# Leucine-rich repeat flightless-interacting protein 2 (lrrfip2) in Danio rerio

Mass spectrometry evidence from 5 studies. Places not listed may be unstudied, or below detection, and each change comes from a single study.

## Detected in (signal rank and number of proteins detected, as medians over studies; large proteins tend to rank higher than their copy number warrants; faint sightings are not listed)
- ventricle [no. 1400 of 5000 (1 study)]
- larval trunk [no. 2400 of 5700 (1 study)]
- atrium [no. 2300 of 5300 (1 study)]
- embryo [no. 2700 of 5700 (2 studies, 2400 to 3000)]
- PAC2 cells [no. 3800 of 6400 (1 study)]

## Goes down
- day 28 (late stationary phase) vs day 4 (early exponential phase) — zebrafish PAC2 embryonic cell line cultured cells — 1.6x (n=3)
- day 18 (early stationary phase) vs day 7 (mid-exponential phase) — zebrafish PAC2 embryonic cell line cultured cells — 1.6x (n=3)